## GNA1 Glucosamine 6-phosphate N-acetyltransferase in Saccharomyces cerevisiae

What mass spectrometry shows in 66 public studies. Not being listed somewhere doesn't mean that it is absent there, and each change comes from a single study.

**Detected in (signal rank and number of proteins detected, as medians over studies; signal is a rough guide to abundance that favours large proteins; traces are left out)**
* meiotic cells: no. 1200 of 2600 (1 study)
* cultured cells: no. 1400 of 3300 (62 studies, middle half 1100 to 1700)
* colonies: no. 1400 of 2500 (1 study)

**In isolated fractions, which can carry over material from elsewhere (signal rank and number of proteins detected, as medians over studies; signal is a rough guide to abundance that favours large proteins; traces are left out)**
* cultured cells, soluble fraction: no. 800 of 2700 (1 study)

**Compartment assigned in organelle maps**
* cytosol: yeast cells

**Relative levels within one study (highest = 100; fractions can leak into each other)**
* fractions of cultured cells: cytosol 100, 12,000 g pellet 18, 1,000 g pellet 15, 6,000 g pellet 14, down to 24,000 g pellet 11

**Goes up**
* Saccharomyces cerevisiae P1 strain colonies grown 4 days on GMA medium; psr1 psr2 double deletion vs wild type: 1.7× (n=3)
* Saccharomyces cerevisiae chemostat cultures at dilution rate 0.2 per hour; nitrogen limitation (C/N 30) vs carbon limitation: 2.3× (n=2)
* Saccharomyces cerevisiae chemostat cultures at dilution rate 0.2 per hour; nitrogen limitation (C/N 50) vs carbon limitation: 2.6× (n=2)
* Saccharomyces cerevisiae chemostat cultures at dilution rate 0.2 per hour; nitrogen limitation (C/N 115) vs carbon limitation: 3.3× (n=2)
* Saccharomyces cerevisiae cells; 37 °C for 60 min vs 25 °C, Hsf1-depleted Msn2/4-deleted cells: 2.2× (n=3)
* diploid SK1 budding yeast cells; 10 h vs 0 h in sporulation medium: 2.7× (n=3)
* clarified lysate of Saccharomyces cerevisiae BY4742 cells from log-phase culture; desiccated and rehydrated soluble fraction vs total lysate: 2.2× (n=3)
* haploid Saccharomyces cerevisiae cells grown in SCD medium; prior heat shock vs no heat shock, 1 h glucose starvation: 1.5× (n=4)

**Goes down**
* diploid SK1 budding yeast cells; ndt80 deletion vs wild type, both at 10 h in sporulation medium: 2.3× (n=3)